Pseudomonas aeruginosa trpD (Anthranilate phosphoribosyltransferase) [P20574]

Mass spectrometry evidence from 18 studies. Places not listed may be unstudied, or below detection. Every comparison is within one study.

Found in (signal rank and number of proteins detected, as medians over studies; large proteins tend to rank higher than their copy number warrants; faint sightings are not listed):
* cultured cells (Pseudomonas aeruginosa with Pseudomonas phage phiKZ) [rank 900 of 3000 (2 studies, 700 to 1100)]
* cultured cells (Pseudomonas aeruginosa with Pseudomonas phage WCHPA-P1) [rank 980 of 3400 (1 study)]
* cultured cells [rank 1200 of 2800 (14 studies, middle half 1100 to 1700)]

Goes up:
* Pseudomonas aeruginosa UCBPP-PA14 cells in MOPS minimal medium; nutrient-replete growth vs 48 h nitrogen starvation: 2.3-fold (n=4)
* Pseudomonas aeruginosa PA14 cultures; miaA deletion vs wild type: 47-fold (n=3)

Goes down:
* Pseudomonas aeruginosa PA14 cultures; two trpL leader mutations vs miaA deletion alone: 14-fold (n=3)

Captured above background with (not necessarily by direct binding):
* probe-labelled, biotin-enriched proteins from Pseudomonas aeruginosa PAO1 cells; heme probe IW39 vs DMSO, cells grown in minimal medium: 3.8-fold (n=4)